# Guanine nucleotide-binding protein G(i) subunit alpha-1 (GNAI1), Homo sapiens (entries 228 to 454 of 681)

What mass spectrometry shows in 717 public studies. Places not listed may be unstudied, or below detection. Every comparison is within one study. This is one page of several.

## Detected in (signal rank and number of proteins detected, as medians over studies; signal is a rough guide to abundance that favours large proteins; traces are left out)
NCI-H1975 cells	#2500 of 5500 (2 studies, 2100 to 2900)
pluripotent stem cell-derived neurons	#2200 of 4100 (1 study)
patient-derived tumoroids	#2800 of 6600 (1 study)
MCF10A cells	#2900 of 7200 (5 studies, 310 to 4800)
proximal tubular epithelial cells	#2700 of 6400 (1 study)
exocrine pancreas	#2800 of 6700 (1 study)
HGEK-16 gingival keratinocytes (Homo sapiens with Aggregatibacter aphrophilus)	#2000 of 3300 (1 study)
exocrine pancreas parenchyma	#1700 of 2500 (1 study)
T-REx-293 cells	#2900 of 7100 (2 studies, 2400 to 3300)
liver endothelial cells	#3100 of 8400 (1 study)
A549-ACE2 cells	#2600 of 6000 (2 studies, 2100 to 3200)
neurons	#2600 of 5800 (1 study)
A431 cells	#3100 of 7900 (3 studies, 2100 to 4500)
ME-1 cells	#2700 of 5800 (1 study)
intracellular in epithelial cells (Pseudomonas aeruginosa with Homo sapiens)	#2300 of 4200 (1 study)
A549-ACE2 cells (Homo sapiens with Severe acute respiratory syndrome coronavirus 2)	#2700 of 6000 (2 studies, 2300 to 3200)
A549 cells (Homo sapiens with Severe acute respiratory syndrome coronavirus 2)	#2700 of 6000 (2 studies, 2700 to 2800)
KYSE-270 cells	#3200 of 8300 (1 study)
alveolar type 2 epithelial cells	#1800 of 2600 (1 study)
451Lu cells	#2200 of 4000 (1 study)
olfactory mucosa	#2000 of 3300 (1 study)
Ewing sarcoma cells	#3000 of 7300 (1 study)
hepatic stellate cells	#2900 of 6400 (1 study)
DU145 cells	#2800 of 6000 (1 study)
platelets	#1900 of 2800 (2 studies, 1500 to 2300)
Ishikawa cells	#2600 of 5400 (2 studies, 2000 to 3200)
keratinocytes	#2300 of 4000 (3 studies, 1700 to 2300)
blood outgrowth endothelial cells	#3300 of 8300 (1 study)
DKFZ-BT66 cells	#2700 of 5700 (1 study)
kidney organoids	#2300 of 3800 (2 studies, 2100 to 2400)
pancreatic neuroendocrine neoplasm	#3000 of 7000 (1 study)
CuFi-5 cells	#2200 of 3700 (1 study)
gingival fibroblasts (Homo sapiens with Human alphaherpesvirus 1)	#2600 of 5200 (1 study)
Flp-In 293 cells	#3200 of 7700 (1 study)
BT-549 cells	#3200 of 7500 (1 study)
honeycomb cyst airway	#2200 of 3500 (1 study)
UPMM2 cells	#2000 of 3000 (1 study)
H1975 cells	#2000 of 3000 (1 study)
KBM-7 cells	#3200 of 7500 (1 study)
HMC3 cells	#3400 of 8100 (2 studies, 2100 to 4600)
MEL202 R625G-DEG cells	#3300 of 7900 (1 study)
NIH:OVCAR-3 cells	#2700 of 4900 (1 study)
OMM2.5 cells	#2200 of 3400 (1 study)
blood	#2200 of 3400 (1 study)
HGEK-16 gingival keratinocytes (Homo sapiens with Aggregatibacter aphrophilus with Aggregatibacter actinomycetemcomitans)	#2200 of 3300 (1 study)
U2OS cells	#3300 of 7400 (7 studies, 330 to 5300)
HEL cells	#2800 of 5500 (1 study)
spleen	#2200 of 3200 (1 study)
low-grade serous ovarian cancer cells	#2200 of 3400 (1 study)
nasal mucosa	#2400 of 4000 (1 study)
iPSC-derived neural cells	#3500 of 8300 (1 study)
neural stem cells	#3500 of 8400 (2 studies, 2500 to 4500)
transplanted colon organoids	#2600 of 4700 (1 study)
astrocytes (Homo sapiens with Human immunodeficiency virus 1 with Severe acute respiratory syndrome coronavirus 2)	#2900 of 5600 (1 study)
epidermis of skin equivalent	#2300 of 3700 (1 study)
HEK293T cells	#3100 of 6400 (19 studies, middle half 1900 to 4400)
astrocytes	#2500 of 4000 (3 studies, 1600 to 3200)
dentate gyrus	#2700 of 4900 (1 study)
pericytes	#3200 of 6500 (1 study)
colon mucosa	#2600 of 4200 (1 study)
H4 cells	#2800 of 5100 (1 study)
cervical squamous cell carcinoma cells	#3100 of 6300 (1 study)
coronary artery smooth muscle cells	#2300 of 3400 (1 study)
Hs 578T cells	#3000 of 5800 (1 study)
double-positive cells	#3000 of 5800 (1 study)
SK-MEL-2 cells	#3200 of 6600 (1 study)
microglia	#3400 of 7200 (1 study)
paraganglioma	#2300 of 3500 (1 study)
endothelial colony forming cells	#3600 of 8300 (1 study)
LPS141 cells	#3300 of 6600 (1 study)
synovial membrane	#3400 of 7000 (1 study)
mobilized peripheral blood CD34+ cells	#3700 of 8300 (1 study)
primary hepatocytes	#3000 of 5400 (2 studies, 2800 to 3100)
retinal pigment epithelium	#3400 of 7100 (1 study)
lung endothelial cells	#3700 of 8500 (1 study)
pancreas	#3200 of 6300 (2 studies, 2600 to 3800)
SW480 cells	#3300 of 6700 (6 studies, 2200 to 4900)
HBEC3-KT cells	#2800 of 4600 (1 study)
SCC13 cells	#2700 of 4400 (1 study)
sperm	#3000 of 5300 (2 studies, 890 to 5100)
urothelial tumor cells	#2500 of 3700 (1 study)
hepatocytes	#2800 of 4600 (2 studies, 2600 to 3000)
SCaBER cells	#3000 of 5400 (1 study)
neural progenitor cells	#3500 of 7300 (3 studies, 3400 to 3900)
PC-3 cells	#3600 of 7500 (3 studies, 3000 to 4800)
cancer-associated fibroblasts	#3400 of 6700 (2 studies, 2500 to 4300)
astrocytes (Homo sapiens with Severe acute respiratory syndrome coronavirus 2)	#3100 of 5600 (1 study)
H1299 cells	#3200 of 5900 (2 studies, 2700 to 3700)
skull	#3000 of 5100 (1 study)
neuroblastoma cells	#2600 of 3800 (1 study)
myocardium	#3200 of 6000 (1 study)
ovarian clear cell carcinoma cells	#3300 of 6100 (1 study)
QBI-293 cells	#3500 of 7000 (1 study)
esophagus	#3200 of 5900 (2 studies, 2400 to 4100)
GAMG cells	#3500 of 7000 (2 studies, 2500 to 4600)
embryonic stem cells	#3600 of 7200 (5 studies, 3500 to 6200)
cardiac endothelial cells	#3900 of 8400 (1 study)
NT2-D1 cells	#3000 of 4800 (1 study)
SK-MEL-28 cells	#4400 of 11000 (1 study)
carotid atherosclerotic plaque	#2800 of 4400 (1 study)
aortic valve	#2600 of 3800 (1 study)
Calu-3 cells (Homo sapiens with Severe acute respiratory syndrome coronavirus 2)	#3700 of 7400 (3 studies, 2500 to 4400)
HEK293T cells (Homo sapiens with Severe acute respiratory syndrome coronavirus 2)	#3100 of 5200 (1 study)
22Rv1 cells	#3100 of 5100 (1 study)
kidney endothelial cells	#4000 of 8500 (1 study)
H441 cells	#3800 of 7700 (2 studies, 3600 to 4000)
ovarian tumor	#3700 of 7300 (3 studies, 2600 to 4500)
RCC4 cells	#3500 of 6300 (1 study)
brain endothelial cells	#4000 of 8500 (1 study)
PANC-1 cells	#3800 of 7500 (2 studies, 3200 to 4400)
MDA-MB-468 cells	#4600 of 11000 (1 study)
HepG2 cells	#3900 of 7900 (8 studies, middle half 2800 to 4600)
A1847 cells	#2900 of 4400 (1 study)
LGG275 astrocytoma cells	#3300 of 5300 (1 study)
MM.1S cells	#3500 of 6100 (4 studies, 1800 to 4800)
UT-7 cells	#3400 of 5900 (1 study)
A-498 cells	#3300 of 5300 (2 studies, 2100 to 4500)
lung tumor	#3700 of 6600 (3 studies, 2600 to 4900)
SU.86.86 cells	#4000 of 7900 (1 study)
mesenchymal stem cells	#3600 of 6300 (3 studies, 1600 to 4200)
liver spheroids	#3500 of 5900 (1 study)
iPSC-derived cardiac cells	#3800 of 6800 (1 study)
pericytes (Homo sapiens with Human immunodeficiency virus 1 with Severe acute respiratory syndrome coronavirus 2)	#3700 of 6500 (1 study)
telencephalic organoids	#3600 of 5900 (1 study)
iPSC-derived astrocytes (Homo sapiens with JC polyomavirus)	#4000 of 7600 (1 study)
Calu-3 cells	#4000 of 7400 (2 studies, 3800 to 4200)
A549 cells (Homo sapiens with Simian adenovirus Y25 with Severe acute respiratory syndrome coronavirus 2)	#3800 of 6400 (1 study)
aortic endothelial cells	#4400 of 8600 (1 study)
N/TERT keratinocytes	#3200 of 4700 (1 study)
SNU-423 cells	#3800 of 6600 (1 study)
LS180 cells	#4900 of 11000 (1 study)
HPNE cells	#3300 of 4900 (1 study)
SK-OV-3 cells	#3300 of 4900 (1 study)
colon organoids	#4100 of 7500 (1 study)
bladder cancer cell lines	#3300 of 4900 (1 study)
OE33 cells	#3500 of 5500 (1 study)
fibroblasts (Homo sapiens with human cytomegalovirus)	#3900 of 6600 (1 study)
pericytes (Homo sapiens with Severe acute respiratory syndrome coronavirus 2)	#3900 of 6500 (1 study)
Huh7 cells (Homo sapiens with Severe acute respiratory syndrome coronavirus 2)	#4200 of 7600 (1 study)
heart left ventricle	#3600 of 5500 (1 study)
PNT1A cells	#3500 of 5300 (1 study)
iPSC-derived neuronal cells	#4200 of 7600 (1 study)
induced pluripotent stem cells	#4300 of 7800 (11 studies, middle half 2700 to 4600)
OV231 cells	#4100 of 7200 (1 study)
A375 cells	#4700 of 9000 (1 study)
SaOS-2 cells	#4100 of 7000 (1 study)
iPSC-derived retinal pigment epithelium	#4300 of 7600 (1 study)
SKOV3-IP1 cells	#3900 of 6300 (1 study)
bronchial epithelial cells (Homo sapiens with Severe acute respiratory syndrome-related coronavirus)	#3700 of 5400 (1 study)
293T cells (Homo sapiens with Severe acute respiratory syndrome coronavirus 2)	#4400 of 7600 (1 study)
A673 cells	#4000 of 6300 (1 study)
jejunal mucosa	#4000 of 6400 (1 study)
HT-1080 cells	#4600 of 8500 (2 studies, 4500 to 4800)
293T cells	#4400 of 7600 (1 study)
left atrium	#3700 of 5300 (1 study)
OCI-AML5 cells	#3900 of 5900 (1 study)
MDA-MB-231 cells	#4000 of 6300 (12 studies, middle half 2900 to 4200)
WM239A cells	#4300 of 7200 (1 study)
Caco-2 cells (Homo sapiens with Severe acute respiratory syndrome coronavirus 2)	#4100 of 6300 (2 studies, 3500 to 4600)
JHOC-5 cells	#4200 of 6900 (2 studies, 3400 to 5000)
melanoma	#4400 of 7300 (3 studies, 1900 to 4900)
NALM-6 cells	#4700 of 8100 (1 study)
SK-MEL-147 cells	#4600 of 8000 (1 study)
gastric cancer cell lines	#4500 of 7500 (1 study)
jejunal enteroids	#4300 of 6700 (1 study)
OVCAR-8 cells	#4000 of 6000 (1 study)
cancer cell lines	#4200 of 6600 (1 study)
embryoid bodies	#5100 of 9500 (1 study)
pancreatic tumor	#4700 of 8200 (2 studies, 4200 to 5300)
U-87 MG cells	#4700 of 7900 (2 studies, 4300 to 5000)
urothelial cells	#4600 of 7500 (1 study)
CD34+ hematopoietic stem/progenitor cells	#4400 of 7000 (1 study)
BJ-5ta cells	#4300 of 6400 (1 study)
urothelial cells (Homo sapiens with BK polyomavirus)	#4700 of 7500 (1 study)
Caco-2 cells	#4700 of 7400 (1 study)
Huh7 cells (Homo sapiens with MERS coronavirus)	#4500 of 6900 (1 study)
colorectal tumor	#5500 of 10000 (1 study)
enteroids	#4400 of 6300 (1 study)
renal proximal tubular epithelial cells	#4900 of 7500 (1 study)
GSC456 glioblastoma stem cells	#4800 of 7000 (1 study)
DAOY cells	#4800 of 7000 (1 study)
HFFF-TERT fibroblasts (Homo sapiens with human cytomegalovirus)	#4900 of 7300 (1 study)
mesangial cells	#4800 of 6800 (1 study)
1BR3-hTERT cells	#5000 of 7400 (1 study)
renal proximal tubular epithelial cells (Homo sapiens with BK polyomavirus)	#5000 of 7500 (1 study)
foreskin fibroblasts	#5500 of 9000 (1 study)
HFFF-TERT fibroblasts (Homo sapiens with Vaccinia virus)	#5000 of 7200 (1 study)
valve interstitial cells	#5200 of 7600 (1 study)
IMR-90 cells	#5200 of 7500 (1 study)
1321N1 cells	#6300 of 11000 (1 study)
kidney tubular epithelial cells	#5800 of 9200 (1 study)
cultured cancer cells	#5800 of 8300 (1 study)

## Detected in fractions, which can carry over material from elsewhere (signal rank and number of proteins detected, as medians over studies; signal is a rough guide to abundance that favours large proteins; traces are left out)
brain, extracellular vesicles	#51 of 2400 (2 studies, 36 to 66)
ARPE-19 cells, early endosomes	#80 of 2600 (1 study)
middle frontal gyrus, membranes	#87 of 1700 (1 study)
retina, extracellular vesicles	#89 of 1300 (1 study)
nasal epithelial cells, mucus	#160 of 4000 (1 study)
IMR-5 cells, plasma membrane	#200 of 4500 (1 study)
HCT116 cells, membranes	#180 of 3100 (2 studies, 140 to 220)
brain, sarkosyl-insoluble fraction	#160 of 2500 (1 study)
white matter, extracellular vesicles	#200 of 3500 (1 study)
ARPE-19 cells, late endosomes	#160 of 2400 (1 study)
ARPE-19 cells, extracellular vesicles	#140 of 1700 (1 study)
HCT116 cells, extracellular vesicles	#120 of 1200 (2 studies, 85 to 160)
bronchial epithelial cells, mucus	#240 of 4000 (1 study)
COLO 205 cells, extracellular vesicles	#180 of 2100 (1 study)
prefrontal cortex, large extracellular vesicles	#130 of 1100 (1 study)
NB-EBC1 cells, plasma membrane	#290 of 5000 (1 study)
A549 cells, late endosomes (Homo sapiens with Influenza A virus)	#380 of 7200 (1 study)
SH-SY5Y cells, plasma membrane	#300 of 4600 (1 study)
adipocytes, extracellular vesicles	#140 of 920 (1 study)
HEK293T cells, microsomes	#360 of 6400 (1 study)
Kelly cells, plasma membrane	#270 of 3400 (1 study)
kidney organoids, cell surface	#87 of 350 (1 study)
NLF cells, plasma membrane	#330 of 4300 (1 study)
MCF10A cells, extracellular vesicles	#230 of 2100 (1 study)
A549 cells, early endosomes (Homo sapiens with Influenza A virus)	#450 of 7400 (1 study)
NCCIT cells, membranes	#310 of 3400 (1 study)
NBL-S cells, plasma membrane	#410 of 4800 (1 study)
subventricular zone, extracellular matrix	#160 of 700 (1 study)
H69AR cells, membranes	#180 of 830 (1 study)
NGP cells, plasma membrane	#460 of 5500 (1 study)
LAPC-4 cells, extracellular vesicles	#480 of 5600 (1 study)
HUVEC, extracellular vesicles (Homo sapiens with Zika virus)	#160 of 660 (1 study)
SK-N-AS cells, plasma membrane	#440 of 4400 (1 study)
PC-3 cells, extracellular vesicles	#220 of 1000 (1 study)
urine, extracellular vesicles	#250 of 1300 (6 studies, 97 to 410)